**groEL Chaperonin GroEL, Pseudomonas putida [Q88N55]**

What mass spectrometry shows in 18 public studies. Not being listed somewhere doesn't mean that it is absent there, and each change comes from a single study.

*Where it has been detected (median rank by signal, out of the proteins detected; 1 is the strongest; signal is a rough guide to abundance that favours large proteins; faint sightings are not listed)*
cultured cells; rank 2 of 2000 (17 studies, middle half 2 to 4)

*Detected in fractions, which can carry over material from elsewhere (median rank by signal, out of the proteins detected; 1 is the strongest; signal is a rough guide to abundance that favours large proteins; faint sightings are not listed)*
cultured cells, membranes; rank 22 of 2400 (1 study)
cultured cells, culture medium; rank 43 of 470 (1 study)

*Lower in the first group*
gacA deletion vs parent strain [engineered Pseudomonas putida KT2440 strain 2162 cells]: 1.7x (n=4)
evolved strain LSM1 vs parental strain JE3692, both in high sugar mixture medium [cells of engineered Pseudomonas putida KT2440 strains]: 1.6x (n=4)